TVP23C-CDRT4 Golgi apparatus membrane protein TVP23 homolog in Homo sapiens

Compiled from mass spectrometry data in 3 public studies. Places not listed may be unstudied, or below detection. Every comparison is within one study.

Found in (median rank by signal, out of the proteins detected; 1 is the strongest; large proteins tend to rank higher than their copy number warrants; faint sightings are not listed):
osteoblasts [rank 3500 of 7100 (1 study)]
bone marrow mesenchymal stem cells [rank 4200 of 7100 (1 study)]
osteosarcoma cells [rank 4500 of 7100 (1 study)]
giant cell tumor of bone cells [rank 4700 of 7000 (1 study)]

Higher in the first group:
NUP58 hypomorphic mutant clones vs empty vector control, both early passage — human HAP1 cells — 1.3× (n=3)

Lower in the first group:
large cell neuroendocrine carcinoma vs adenocarcinoma — early-stage non-small cell lung cancer tumours — 1.3× (n=10)